Title: glpD, Aerobic glycerol-3-phosphate dehydrogenase in Staphylococcus aureus [Q2FYZ4]

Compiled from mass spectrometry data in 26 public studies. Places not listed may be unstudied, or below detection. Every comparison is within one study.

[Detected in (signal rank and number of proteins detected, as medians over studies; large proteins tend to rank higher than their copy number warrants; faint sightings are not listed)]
  cultured cells: #160 of 1300 (21 studies, middle half 83 to 200)

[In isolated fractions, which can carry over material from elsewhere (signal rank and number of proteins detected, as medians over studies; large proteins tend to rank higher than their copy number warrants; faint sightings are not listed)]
  cultured cells, cell surface: #36 of 660 (2 studies, 29 to 44)
  cultured cells, cytoplasm: #69 of 730 (1 study)
  cultured cells, insoluble fraction: #93 of 600 (1 study)
  cultured cells, culture medium: #140 of 590 (1 study)

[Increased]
  crizotinib (0.5x MIC, 1 h) vs untreated, in S. aureus Newman cultured in TSB: 1.8× (n=3)
  crizotinib (0.5x MIC, 2 h) vs untreated, in S. aureus Newman cultured in TSB: 2.8× (n=3)
  6 µM L15 (5 h) vs DMSO, in Staphylococcus aureus USA300 Lac (JE2) cells: 2.1× (n=4)
  16 h vs 3 h of growth, in cells of Staphylococcus aureus USA300 LAC grown in TSB: 1.5× (n=4)
  growth in milk vs growth on BHI, in Staphylococcus aureus JE2 (MRSA) cultures grown on agar: 1.9× (n=5)
  growth in milk vs growth on bovine serum, in Staphylococcus aureus JE2 (MRSA) cultures grown on agar: 6.4× (n=5)
  TiO2 nanotube surface vs plain 3D-printed titanium surface, in Staphylococcus aureus NCTC 8325 bacteria adhered to 3D-printed Ti-6Al-4V ELI surfaces for 8 h: 1.6× (n=3)

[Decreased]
  monensin-resistant mutant 3 vs susceptible parent strain, in Staphylococcus aureus USA300 JE2 strains grown in Mueller-Hinton broth: 1.3× (n=2)
  6 h vs 3 h of growth, in secreted proteins from Staphylococcus aureus USA300 LAC cultures grown in TSB: 2× (n=4)
  16 h vs 3 h of growth, in secreted proteins from Staphylococcus aureus USA300 LAC cultures grown in TSB: 1.6× (n=4)
  growth on bovine serum vs growth on BHI, in Staphylococcus aureus JE2 (MRSA) cultures grown on agar: 3.2× (n=5)